Uroc1 (Urocanate hydratase) in Rattus norvegicus

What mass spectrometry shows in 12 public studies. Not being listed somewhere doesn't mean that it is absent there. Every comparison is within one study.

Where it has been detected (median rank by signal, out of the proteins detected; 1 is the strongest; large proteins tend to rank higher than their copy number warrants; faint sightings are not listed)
• liver  #250 of 3500 (9 studies, middle half 140 to 410)
• primary hepatocytes  #310 of 2200 (1 study)
• liver microtissues  #560 of 880 (1 study)

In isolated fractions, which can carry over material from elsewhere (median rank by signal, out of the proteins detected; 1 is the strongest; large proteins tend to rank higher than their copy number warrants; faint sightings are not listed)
• liver, microsomes  #1000 of 5400 (1 study)

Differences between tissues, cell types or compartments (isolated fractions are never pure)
• brain vs liver [Rattus norvegicus]: quantified only in liver (n=3)
• kidney vs liver [Rattus norvegicus]: quantified only in liver (n=3)
• testis vs liver [Rattus norvegicus]: quantified only in liver (n=3)